Ozone versus air exposure: serum GC-MS metabolites in antibiotic-treated male C57BL/6J mice

Mice whose gut bacteria were depleted with ampicillin, neomycin, metronidazole and vancomycin in the drinking water for two weeks breathed 2 ppm ozone or ambient air for three hours. Serum was taken 24 hours later and analysed by gas chromatography-mass spectrometry.

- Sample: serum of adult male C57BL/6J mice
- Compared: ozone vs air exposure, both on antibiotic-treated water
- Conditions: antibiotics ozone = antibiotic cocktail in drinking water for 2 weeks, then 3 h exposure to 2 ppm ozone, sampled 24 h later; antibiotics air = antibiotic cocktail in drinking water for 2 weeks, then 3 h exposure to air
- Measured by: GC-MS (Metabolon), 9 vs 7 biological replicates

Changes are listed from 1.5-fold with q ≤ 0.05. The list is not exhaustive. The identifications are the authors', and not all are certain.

Of 28 compounds compared, none was higher and 1 lower in “antibiotics ozone” than in “antibiotics air”.

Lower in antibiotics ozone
compound	factor
Sorbitol	1.6×

Sorbitol, a sugar alcohol produced from glucose by aldose reductase, falls 1.6-fold after ozone.